Mus musculus Prss45 Inactive serine protease 45

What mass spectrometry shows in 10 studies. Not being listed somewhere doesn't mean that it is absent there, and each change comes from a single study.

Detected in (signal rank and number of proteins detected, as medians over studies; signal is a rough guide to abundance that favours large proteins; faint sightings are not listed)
sperm [rank 1500 of 4200 (3 studies, 1100 to 2400)]
testis [rank 4700 of 9500 (2 studies, 2600 to 6700)]
round spermatids [rank 3900 of 6100 (2 studies, 3600 to 4200)]

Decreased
corneal abrasion (18 h) vs basal, in Pax6+/+ mice, in tears of adult female mice: 1.8× (n=5)
human aromatase overexpression (AROM+) vs wild type, in testis of 11-month-old male mice: 2.3× (n=3)
Mov10l1 conditional knockout vs littermate control, in testes of adult mice: 1.9× (n=5)